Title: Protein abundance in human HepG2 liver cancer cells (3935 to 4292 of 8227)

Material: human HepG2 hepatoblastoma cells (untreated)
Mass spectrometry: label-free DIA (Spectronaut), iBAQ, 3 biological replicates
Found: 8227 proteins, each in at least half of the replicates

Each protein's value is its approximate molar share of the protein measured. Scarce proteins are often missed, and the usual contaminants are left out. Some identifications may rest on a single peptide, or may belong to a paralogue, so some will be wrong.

AAK1 – AP2-associated protein kinase 1: 10 ppm
PANK4 – 4'-phosphopantetheine phosphatase: 10 ppm
RDH10 – Retinol dehydrogenase 10: 10 ppm
CAMSAP3 – Calmodulin-regulated spectrin-associated protein 3: 10 ppm
EXOC5 – Exocyst complex component 5: 10 ppm
GNAQ – Guanine nucleotide-binding protein G(q) subunit alpha: 10 ppm
GRN – Progranulin: 10 ppm
ACAD11 – Acyl-CoA dehydrogenase family member 11: 10 ppm
FKBP15 – FK506-binding protein 15: 10 ppm
KIF1C – Kinesin-like protein KIF1C: 10 ppm
WDR26 – WD repeat-containing protein 26: 10 ppm
EXOC2 – Exocyst complex component 2: 10 ppm
FOXK2 – Forkhead box protein K2: 10 ppm
CCN1 – CCN family member 1: 10 ppm
NT5DC3 – 5'-nucleotidase domain-containing protein 3: 10 ppm
POLR3D – DNA-directed RNA polymerase III subunit RPC4: 10 ppm
QRSL1 – Glutamyl-tRNA(Gln) amidotransferase subunit A, mitochondrial: 10 ppm
ATL1 – Atlastin-1: 10 ppm
BCL7B – B-cell CLL/lymphoma 7 protein family member B: 10 ppm
PLD1 – Phospholipase D1: 10 ppm
NFKB1 – Nuclear factor NF-kappa-B p105 subunit: 10 ppm
RAB11FIP4 – Rab11 family-interacting protein 4: 10 ppm
CYSTM1 – Cysteine-rich and transmembrane domain-containing protein 1: 10 ppm
TRMT1L – tRNA (guanine(27)-N(2))-dimethyltransferase: 10 ppm
RAB43 – Ras-related protein Rab-43: 10 ppm
UGT2A3 – UDP-glucuronosyltransferase 2A3: 10 ppm
TOM1L1 – TOM1-like protein 1: 10 ppm
DDX55 – ATP-dependent RNA helicase DDX55: 10 ppm
AP4S1 – AP-4 complex subunit sigma-1: 10 ppm
NDUFV3 – NADH dehydrogenase [ubiquinone] flavoprotein 3, mitochondrial: 10 ppm
PDK1 – [Pyruvate dehydrogenase (acetyl-transferring)] kinase isozyme 1, mitochondrial: 10 ppm
MECR – Enoyl-[acyl-carrier-protein] reductase, mitochondrial: 10 ppm
INTS13 – Integrator complex subunit 13: 10 ppm
GABARAPL1 – Gamma-aminobutyric acid receptor-associated protein-like 1: 10 ppm
PHF14 – PHD finger protein 14: 10 ppm
RBP5 – Retinol-binding protein 5: 10 ppm
FBXO3 – F-box only protein 3: 10 ppm
CTDSP1 – Carboxy-terminal domain RNA polymerase II polypeptide A small phosphatase 1: 10 ppm
BROX – BRO1 domain-containing protein BROX: 10 ppm
PTCD1 – Pentatricopeptide repeat-containing protein 1, mitochondrial: 10 ppm
ARHGAP5 – Rho GTPase-activating protein 5: 10 ppm
MORC2 – ATPase MORC2: 9.9 ppm
MTERF3 – Transcription termination factor 3, mitochondrial: 9.9 ppm
CHMP7 – Charged multivesicular body protein 7: 9.9 ppm
C1orf52 – UPF0690 protein C1orf52: 9.9 ppm
PCID2 – PCI domain-containing protein 2: 9.9 ppm
TGOLN2 – Trans-Golgi network integral membrane protein 2: 9.9 ppm
EED – Polycomb protein EED: 9.9 ppm
MCRIP2 – MAPK regulated corepressor interacting protein 2: 9.9 ppm
CNOT7 – CCR4-NOT transcription complex subunit 7: 9.9 ppm
DNAJC1 – DnaJ homolog subfamily C member 1: 9.9 ppm
FKBP1B – Peptidyl-prolyl cis-trans isomerase FKBP1B: 9.9 ppm
LNPEP – Leucyl-cystinyl aminopeptidase: 9.9 ppm
FSAF1 – 40S small subunit processome assembly factor 1: 9.9 ppm
FHL2 – Four and a half LIM domains protein 2: 9.9 ppm
CAPN7 – Calpain-7: 9.9 ppm
PPIC – Peptidyl-prolyl cis-trans isomerase C: 9.9 ppm
GTF2H3 – General transcription factor IIH subunit 3: 9.9 ppm
YIPF6 – Protein YIPF6: 9.8 ppm
SUGCT – Succinyl-CoA:glutarate CoA-transferase: 9.8 ppm
PRMT3 – Protein arginine N-methyltransferase 3: 9.8 ppm
ARHGEF7 – Rho guanine nucleotide exchange factor 7: 9.8 ppm
NSMCE3 – Non-structural maintenance of chromosomes element 3 homolog: 9.8 ppm
PRIM1 – DNA primase small subunit: 9.8 ppm
SLAIN2 – SLAIN motif-containing protein 2: 9.8 ppm
RAB29 – Ras-related protein Rab-7L1: 9.8 ppm
IL1RN – Interleukin-1 receptor antagonist protein: 9.8 ppm
NSL1 – Kinetochore-associated protein NSL1 homolog: 9.8 ppm
ANO6 – Anoctamin-6: 9.7 ppm
GPAA1 – GPI-anchor transamidase component GPAA1: 9.7 ppm
ERGIC2 – Endoplasmic reticulum-Golgi intermediate compartment protein 2: 9.7 ppm
COMTD1 – Catechol O-methyltransferase domain-containing protein 1: 9.7 ppm
SLC25A18 – Mitochondrial glutamate carrier 2: 9.7 ppm
VAC14 – Protein VAC14 homolog: 9.7 ppm
ITGB5 – Integrin beta-5: 9.7 ppm
PRODH2 – Hydroxyproline dehydrogenase: 9.7 ppm
FMR1 – Fragile X messenger ribonucleoprotein 1: 9.7 ppm
NEK7 – Serine/threonine-protein kinase Nek7: 9.7 ppm
PEX11B – Peroxisomal membrane protein 11B: 9.7 ppm
TMBIM1 – Protein lifeguard 3: 9.7 ppm
RPS6KB2 – Ribosomal protein S6 kinase beta-2: 9.7 ppm
GFER – FAD-linked sulfhydryl oxidase ALR: 9.7 ppm
TMEM120A – Transmembrane protein 120A: 9.7 ppm
LRP1 – Prolow-density lipoprotein receptor-related protein 1: 9.7 ppm
SSH3 – Protein phosphatase Slingshot homolog 3: 9.7 ppm
TBC1D5 – TBC1 domain family member 5: 9.6 ppm
RABGAP1 – Rab GTPase-activating protein 1: 9.6 ppm
GBA1 – Lysosomal acid glucosylceramidase: 9.6 ppm
GOLGA4 – Golgin subfamily A member 4: 9.6 ppm
RPRD2 – Regulation of nuclear pre-mRNA domain-containing protein 2: 9.6 ppm
RBCK1 – RanBP-type and C3HC4-type zinc finger-containing protein 1: 9.6 ppm
HOOK3 – Protein Hook homolog 3: 9.6 ppm
GTF2A2 – Transcription initiation factor IIA subunit 2: 9.6 ppm
ATG9A – Autophagy-related protein 9A: 9.6 ppm
PISD – Phosphatidylserine decarboxylase proenzyme, mitochondrial: 9.6 ppm
IGFBP4 – Insulin-like growth factor-binding protein 4: 9.6 ppm
ATPAF2 – ATP synthase mitochondrial F1 complex assembly factor 2: 9.6 ppm
HSD3B7 – 3 beta-hydroxysteroid dehydrogenase type 7: 9.6 ppm
USP36 – Ubiquitin carboxyl-terminal hydrolase 36: 9.6 ppm
STARD7 – StAR-related lipid transfer protein 7, mitochondrial: 9.6 ppm
MTSS2 – Protein MTSS 2: 9.6 ppm
KDM2A – Lysine-specific demethylase 2A: 9.6 ppm
NADK – NAD kinase: 9.6 ppm
MAFF – Transcription factor MafF: 9.6 ppm
PTGIS – Prostacyclin synthase: 9.6 ppm
BLOC1S3 – Biogenesis of lysosome-related organelles complex 1 subunit 3: 9.6 ppm
RAB33B – Ras-related protein Rab-33B: 9.6 ppm
CGN – Cingulin: 9.5 ppm
RRAGB – Ras-related GTP-binding protein B: 9.5 ppm
PLPP6 – Polyisoprenoid diphosphate/phosphate phosphohydrolase PLPP6: 9.5 ppm
GLTPD2 – Glycolipid transfer protein domain-containing protein 2: 9.5 ppm
UXT – Protein UXT: 9.5 ppm
PXN – Paxillin: 9.5 ppm
GTPBP3 – 5-taurinomethyluridine-[tRNA] synthase subunit GTPB3, mitochondrial: 9.5 ppm
UCKL1 – Uridine-cytidine kinase-like 1: 9.5 ppm
SMARCC2 – SWI/SNF complex subunit SMARCC2: 9.5 ppm
KDSR – 3-ketodihydrosphingosine reductase: 9.5 ppm
ARHGAP35 – Rho GTPase-activating protein 35: 9.5 ppm
SULT1A2 – Sulfotransferase 1A2: 9.5 ppm
ERCC3 – General transcription and DNA repair factor IIH helicase/translocase subunit XPB: 9.4 ppm
EPS8L3 – Epidermal growth factor receptor kinase substrate 8-like protein 3: 9.4 ppm
ACSM2B – Acyl-coenzyme A synthetase ACSM2B, mitochondrial: 9.4 ppm
MYO6 – Unconventional myosin-VI: 9.4 ppm
VPS53 – Vacuolar protein sorting-associated protein 53 homolog: 9.4 ppm
SPG7 – Mitochondrial inner membrane m-AAA protease component paraplegin: 9.4 ppm
PRKAR1B – cAMP-dependent protein kinase type I-beta regulatory subunit: 9.4 ppm
PDCL – Phosducin-like protein: 9.4 ppm
TRAPPC5 – Trafficking protein particle complex subunit 5: 9.4 ppm
POLD2 – DNA polymerase delta subunit 2: 9.4 ppm
CDC26 – Anaphase-promoting complex subunit CDC26: 9.4 ppm
TEX36 – Testis-expressed protein 36: 9.4 ppm
CHUK – Inhibitor of nuclear factor kappa-B kinase subunit alpha: 9.4 ppm
PRKCI – Protein kinase C iota type: 9.4 ppm
PPTC7 – Protein phosphatase PTC7 homolog: 9.3 ppm
PTPRA – Receptor-type tyrosine-protein phosphatase alpha: 9.3 ppm
NCAPG – Condensin complex subunit 3: 9.3 ppm
PIK3C3 – Phosphatidylinositol 3-kinase catalytic subunit type 3: 9.3 ppm
ANAPC1 – Anaphase-promoting complex subunit 1: 9.3 ppm
ALDH3B1 – Aldehyde dehydrogenase family 3 member B1: 9.3 ppm
MAEA – E3 ubiquitin-protein transferase MAEA: 9.3 ppm
MSRA – Mitochondrial peptide methionine sulfoxide reductase: 9.3 ppm
MPRIP – Myosin phosphatase Rho-interacting protein: 9.3 ppm
PNPLA4 – Patatin-like phospholipase domain-containing protein 4: 9.3 ppm
POTEF – POTE ankyrin domain family member F: 9.3 ppm
ABCB10 – ATP-binding cassette sub-family B member 10, mitochondrial: 9.3 ppm
PPP1R10 – Serine/threonine-protein phosphatase 1 regulatory subunit 10: 9.3 ppm
PHAX – Phosphorylated adapter RNA export protein: 9.3 ppm
EXOC1 – Exocyst complex component 1: 9.2 ppm
DHPS – Deoxyhypusine synthase: 9.2 ppm
PDSS2 – All trans-polyprenyl-diphosphate synthase PDSS2: 9.2 ppm
METTL9 – Protein-L-histidine N-pros-methyltransferase: 9.2 ppm
SPAST – Spastin: 9.2 ppm
SCPEP1 – Retinoid-inducible serine carboxypeptidase: 9.2 ppm
CBX6 – Chromobox protein homolog 6: 9.2 ppm
LGALS2 – Galectin-2: 9.2 ppm
SPPL2C – Signal peptide peptidase-like 2C: 9.2 ppm
FNDC3A – Fibronectin type-III domain-containing protein 3A: 9.2 ppm
SDE2 – Splicing regulator SDE2: 9.2 ppm
SETDB2 – Histone-lysine N-methyltransferase SETDB2: 9.2 ppm
ARMC8 – Armadillo repeat-containing protein 8: 9.2 ppm
RFK – Riboflavin kinase: 9.2 ppm
NDUFAF5 – Arginine-hydroxylase NDUFAF5, mitochondrial: 9.1 ppm
METTL13 – eEF1A lysine and N-terminal methyltransferase: 9.1 ppm
VPS11 – Vacuolar protein sorting-associated protein 11 homolog: 9.1 ppm
PKN1 – Serine/threonine-protein kinase N1: 9.1 ppm
SPECC1L – Cytospin-A: 9.1 ppm
MTM1 – Myotubularin: 9.1 ppm
SZRD1 – SUZ RNA-binding domain-containing: 9.1 ppm
NEMF – Ribosome quality control complex subunit NEMF: 9.1 ppm
GUSB – Beta-glucuronidase: 9.1 ppm
PROX1 – Prospero homeobox protein 1: 9.1 ppm
SEC14L1 – SEC14-like protein 1: 9.1 ppm
LRRC20 – Leucine-rich repeat-containing protein 20: 9.1 ppm
CNNM3 – Metal transporter CNNM3: 9.1 ppm
ALKBH7 – Alpha-ketoglutarate-dependent dioxygenase alkB homolog 7, mitochondrial: 9.1 ppm
RAD23A – UV excision repair protein RAD23 homolog A: 9.1 ppm
ATRIP – ATR-interacting protein: 9.1 ppm
GSTM1 – Glutathione S-transferase Mu 1: 9.1 ppm
POFUT2 – GDP-fucose protein O-fucosyltransferase 2: 9 ppm
FCGRT – IgG receptor FcRn large subunit p51: 9 ppm
SHC1 – SHC-transforming protein 1: 9 ppm
NCKIPSD – NCK-interacting protein with SH3 domain: 9 ppm
STX16 – Syntaxin-16: 9 ppm
MARK2 – Serine/threonine-protein kinase MARK2: 9 ppm
COA1 – Cytochrome c oxidase assembly factor 1 homolog: 9 ppm
ISCA1 – Iron-sulfur cluster assembly 1 homolog, mitochondrial: 9 ppm
EI24 – Etoposide-induced protein 2.4 homolog: 9 ppm
LZTFL1 – Leucine zipper transcription factor-like protein 1: 9 ppm
HACL1 – 2-hydroxyacyl-CoA lyase 1: 9 ppm
GTF2E1 – General transcription factor IIE subunit 1: 9 ppm
SDSL – Serine dehydratase-like: 9 ppm
TNPO3 – Transportin-3: 9 ppm
GPRC5C – G-protein coupled receptor family C group 5 member C: 9 ppm
RNF126 – E3 ubiquitin-protein ligase RNF126: 9 ppm
NSMCE4A – Non-structural maintenance of chromosomes element 4 homolog A: 9 ppm
TOR1AIP2 – Torsin-1A-interacting protein 2: 8.9 ppm
KDM3B – Lysine-specific demethylase 3B: 8.9 ppm
USE1 – Vesicle transport protein USE1: 8.9 ppm
METTL16 – RNA N(6)-adenosine-methyltransferase METTL16: 8.9 ppm
PLCB3 – 1-phosphatidylinositol 4,5-bisphosphate phosphodiesterase beta-3: 8.9 ppm
ADA – Adenosine deaminase: 8.9 ppm
ELOA – Elongin-A: 8.9 ppm
MBD2 – Methyl-CpG-binding domain protein 2: 8.9 ppm
CHD8 – Chromodomain-helicase-DNA-binding protein 8: 8.9 ppm
AGO2 – Protein argonaute-2: 8.9 ppm
SMAD4 – Mothers against decapentaplegic homolog 4: 8.9 ppm
TMBIM6 – Bax inhibitor 1: 8.9 ppm
AVEN – Cell death regulator Aven: 8.9 ppm
POLR2I – DNA-directed RNA polymerase II subunit RPB9: 8.9 ppm
MAFG – Transcription factor MafG: 8.9 ppm
PON3 – Serum paraoxonase/lactonase 3: 8.9 ppm
EPB41L1 – Band 4.1-like protein 1: 8.9 ppm
PHKB – Phosphorylase b kinase regulatory subunit beta: 8.9 ppm
DDA1 – DET1- and DDB1-associated protein 1: 8.9 ppm
USP8 – Ubiquitin carboxyl-terminal hydrolase 8: 8.9 ppm
AGO1 – Protein argonaute-1: 8.9 ppm
CLDN1 – Claudin-1: 8.9 ppm
BCL7A – B-cell CLL/lymphoma 7 protein family member A: 8.8 ppm
TRMT5 – tRNA (guanine(37)-N(1))-methyltransferase: 8.8 ppm
CHAMP1 – Chromosome alignment-maintaining phosphoprotein 1: 8.8 ppm
PACS1 – Phosphofurin acidic cluster sorting protein 1: 8.8 ppm
COMMD10 – COMM domain-containing protein 10: 8.8 ppm
HDAC6 – Protein deacetylase HDAC6: 8.8 ppm
ARMC10 – Armadillo repeat-containing protein 10: 8.8 ppm
ADO – 2-aminoethanethiol dioxygenase: 8.8 ppm
XPC – DNA repair protein complementing XP-C cells: 8.8 ppm
GRB7 – Growth factor receptor-bound protein 7: 8.8 ppm
RAB12 – Ras-related protein Rab-12: 8.8 ppm
ITM2C – Integral membrane protein 2C: 8.8 ppm
AGA – N(4)-(beta-N-acetylglucosaminyl)-L-asparaginase: 8.8 ppm
BCL10 – B-cell lymphoma/leukemia 10: 8.8 ppm
RAB2B – Ras-related protein Rab-2B: 8.8 ppm
TIMMDC1 – Complex I assembly factor TIMMDC1, mitochondrial: 8.8 ppm
BCAR1 – Breast cancer anti-estrogen resistance protein 1: 8.8 ppm
BCKDK – Branched-chain alpha-ketoacid dehydrogenase kinase: 8.8 ppm
ELF1 – ETS-related transcription factor Elf-1: 8.7 ppm
TAF15 – TATA-binding protein-associated factor 2N: 8.7 ppm
UBE4B – Ubiquitin conjugation factor E4 B: 8.7 ppm
RNASEH2B – Ribonuclease H2 subunit B: 8.7 ppm
UPP1 – Uridine phosphorylase 1: 8.7 ppm
PRCC – Proline-rich protein PRCC: 8.7 ppm
WDR62 – WD repeat-containing protein 62: 8.7 ppm
PHF3 – PHD finger protein 3: 8.7 ppm
RRM2B – Ribonucleoside-diphosphate reductase subunit M2 B: 8.7 ppm
CLIP2 – CAP-Gly domain-containing linker protein 2: 8.7 ppm
SCARB2 – Lysosome membrane protein 2: 8.7 ppm
PLK1 – Serine/threonine-protein kinase PLK1: 8.6 ppm
TOX4 – TOX high mobility group box family member 4: 8.6 ppm
AGPAT3 – 1-acyl-sn-glycerol-3-phosphate acyltransferase gamma: 8.6 ppm
INPP1 – Inositol polyphosphate 1-phosphatase: 8.6 ppm
ARIH1 – E3 ubiquitin-protein ligase ARIH1: 8.6 ppm
RNF213 – E3 ubiquitin-protein ligase RNF213: 8.6 ppm
RPP40 – Ribonuclease P protein subunit p40: 8.6 ppm
FBXL12 – F-box/LRR-repeat protein 12: 8.6 ppm
RAB8B – Ras-related protein Rab-8B: 8.6 ppm
GTF2A1 – Transcription initiation factor IIA subunit 1: 8.6 ppm
OTUD6B – Deubiquitinase OTUD6B: 8.6 ppm
BLOC1S4 – Biogenesis of lysosome-related organelles complex 1 subunit 4: 8.6 ppm
RNF181 – E3 ubiquitin-protein ligase RNF181: 8.6 ppm
OXCT1 – Succinyl-CoA:3-ketoacid coenzyme A transferase 1, mitochondrial: 8.6 ppm
CCNYL1 – Cyclin-Y-like protein 1: 8.6 ppm
MLYCD – Malonyl-CoA decarboxylase, mitochondrial: 8.6 ppm
ACTR5 – Actin-related protein 5: 8.6 ppm
IFI30 – Gamma-interferon-inducible lysosomal thiol reductase: 8.6 ppm
KIAA1217 – Sickle tail protein homolog: 8.6 ppm
RFT1 – Man(5)GlcNAc(2)-PP-dolichol translocation protein RFT1: 8.6 ppm
MBOAT7 – Membrane-bound acylglycerophosphatidylinositol O-acyltransferase MBOAT7: 8.5 ppm
FNBP4 – Formin-binding protein 4: 8.5 ppm
C6orf120 – UPF0669 protein C6orf120: 8.5 ppm
SFXN4 – Sideroflexin-4: 8.5 ppm
FER – Tyrosine-protein kinase Fer: 8.5 ppm
CLEC3B – Tetranectin: 8.5 ppm
TRAPPC11 – Trafficking protein particle complex subunit 11: 8.5 ppm
ARL2BP – ADP-ribosylation factor-like protein 2-binding protein: 8.5 ppm
CLASP2 – CLIP-associating protein 2: 8.5 ppm
DCAF1 – DDB1- and CUL4-associated factor 1: 8.5 ppm
CASP6 – Caspase-6: 8.5 ppm
YEATS4 – YEATS domain-containing protein 4: 8.5 ppm
ALCAM – CD166 antigen: 8.5 ppm
LPCAT3 – Lysophospholipid acyltransferase 5: 8.5 ppm
HEATR3 – HEAT repeat-containing protein 3: 8.5 ppm
SAC3D1 – SAC3 domain-containing protein 1: 8.5 ppm
STAG2 – Cohesin subunit SA-2: 8.5 ppm
PIP4P1 – Type 1 phosphatidylinositol 4,5-bisphosphate 4-phosphatase: 8.5 ppm
TRIM56 – E3 ubiquitin-protein ligase TRIM56: 8.5 ppm
NFYB – Nuclear transcription factor Y subunit beta: 8.5 ppm
ALKBH6 – Probable RNA/DNA demethylase ALKBH6: 8.5 ppm
TUBGCP3 – Gamma-tubulin complex component 3: 8.5 ppm
EPM2AIP1 – EPM2A-interacting protein 1: 8.5 ppm
ACOX2 – Peroxisomal acyl-coenzyme A oxidase 2: 8.5 ppm
CRADD – Death domain-containing protein CRADD: 8.5 ppm
PPFIBP2 – Liprin-beta-2: 8.5 ppm
CRLF1 – Cytokine receptor-like factor 1: 8.5 ppm
NMRAL1 – NmrA-like family domain-containing protein 1: 8.4 ppm
HMCES – Abasic site processing protein HMCES: 8.4 ppm
CHEK2 – Serine/threonine-protein kinase Chk2: 8.4 ppm
IL18R1 – Interleukin-18 receptor 1: 8.4 ppm
RTN3 – Reticulon-3: 8.4 ppm
USP4 – Ubiquitin carboxyl-terminal hydrolase 4: 8.4 ppm
RCOR3 – REST corepressor 3: 8.4 ppm
OTULIN – Ubiquitin thioesterase otulin: 8.4 ppm
CCNB1 – G2/mitotic-specific cyclin-B1: 8.4 ppm
HOOK1 – Protein Hook homolog 1: 8.4 ppm
MBNL2 – Muscleblind-like protein 2: 8.4 ppm
KRI1 – Protein KRI1 homolog: 8.4 ppm
GSK3A – Glycogen synthase kinase-3 alpha: 8.4 ppm
ZFAND6 – AN1-type zinc finger protein 6: 8.4 ppm
SFSWAP – Splicing factor, suppressor of white-apricot homolog: 8.4 ppm
NUP188 – Nucleoporin NUP188: 8.4 ppm
L2HGDH – L-2-hydroxyglutarate dehydrogenase, mitochondrial: 8.4 ppm
GLMN – Glomulin: 8.4 ppm
SYS1 – Protein SYS1 homolog: 8.3 ppm
UQCC3 – Ubiquinol-cytochrome-c reductase complex assembly factor 3: 8.3 ppm
TJAP1 – Tight junction-associated protein 1: 8.3 ppm
DTNA – Dystrobrevin alpha: 8.3 ppm
XXYLT1 – Xyloside xylosyltransferase 1: 8.3 ppm
MSTO1 – Protein misato homolog 1: 8.3 ppm
SCAF4 – SR-related and CTD-associated factor 4: 8.3 ppm
DGLUCY – D-glutamate cyclase, mitochondrial: 8.3 ppm
ACY3 – N-acyl-aromatic-L-amino acid amidohydrolase (carboxylate-forming): 8.3 ppm
WDHD1 – WD repeat and HMG-box DNA-binding protein 1: 8.3 ppm
GPALPP1 – GPALPP motifs-containing protein 1: 8.3 ppm
ORC5 – Origin recognition complex subunit 5: 8.3 ppm
TMEM14C – Transmembrane protein 14C: 8.3 ppm
ZC3H7B – Zinc finger CCCH domain-containing protein 7B: 8.2 ppm
SNX8 – Sorting nexin-8: 8.2 ppm
DAPK3 – Death-associated protein kinase 3: 8.2 ppm
MSMO1 – Methylsterol monooxygenase 1: 8.2 ppm
PPP6R2 – Serine/threonine-protein phosphatase 6 regulatory subunit 2: 8.2 ppm
RXRA – Retinoic acid receptor RXR-alpha: 8.2 ppm
MGRN1 – E3 ubiquitin-protein ligase MGRN1: 8.2 ppm
SELENOF – Selenoprotein F: 8.2 ppm
CFAP298 – Cilia- and flagella-associated protein 298: 8.2 ppm
DLGAP4 – Disks large-associated protein 4: 8.2 ppm
TBCEL – Tubulin-specific chaperone cofactor E-like protein: 8.2 ppm
CYP24A1 – 1,25-dihydroxyvitamin D(3) 24-hydroxylase, mitochondrial: 8.2 ppm
SUDS3 – Sin3 histone deacetylase corepressor complex component SDS3: 8.2 ppm
MTMR12 – Myotubularin-related protein 12: 8.2 ppm
BAG5 – BAG family molecular chaperone regulator 5: 8.1 ppm
GAK – Cyclin-G-associated kinase: 8.1 ppm
WTAP – Pre-mRNA-splicing regulator WTAP: 8.1 ppm
WDR48 – WD repeat-containing protein 48: 8.1 ppm
POLR1B – DNA-directed RNA polymerase I subunit RPA2: 8.1 ppm
STAM2 – Signal transducing adapter molecule 2: 8.1 ppm
TBC1D22A – TBC1 domain family member 22A: 8.1 ppm
BRPF3 – Bromodomain and PHD finger-containing protein 3: 8.1 ppm
UBIAD1 – UbiA prenyltransferase domain-containing protein 1: 8.1 ppm
NAGPA – N-acetylglucosamine-1-phosphodiester alpha-N-acetylglucosaminidase: 8.1 ppm
SESTD1 – SEC14 domain and spectrin repeat-containing protein 1: 8.1 ppm
LAGE3 – EKC/KEOPS complex subunit LAGE3: 8.1 ppm
NOL4L – Nucleolar protein 4-like: 8.1 ppm
PVR – Poliovirus receptor: 8.1 ppm
PRUNE1 – Exopolyphosphatase PRUNE1: 8.1 ppm
IREB2 – Iron-responsive element-binding protein 2: 8.1 ppm
MYEF2 – Myelin expression factor 2: 8.1 ppm
PIGBOS1 – Protein PIGBOS1: 8.1 ppm
UBE2F – NEDD8-conjugating enzyme UBE2F: 8.1 ppm
DNASE2 – Deoxyribonuclease-2-alpha: 8.1 ppm